Title: rqcP2 (Ribosome-associated protein quality control protein P2), Bacillus subtilis

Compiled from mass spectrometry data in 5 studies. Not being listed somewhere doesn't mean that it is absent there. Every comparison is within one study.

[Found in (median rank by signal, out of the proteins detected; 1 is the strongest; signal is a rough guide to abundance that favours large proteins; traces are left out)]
  cultured cells [rank 1000 of 1700 (4 studies, 490 to 1500)]

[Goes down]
  Bacillus subtilis PY79 wild-type cells; 3% ethanol (60 min) vs untreated: 1.8× (n=3)
  Bacillus subtilis PY79 cells with clean deletion of rsbRA-rsbS and all other stressosome components; 3% ethanol (60 min) vs untreated, in stressosome deletion strain: 1.5× (n=3)
  pellicle biofilm of Bacillus subtilis NCIB 3610; 32 h vs 8 h of biofilm growth: 1.7× (n=3)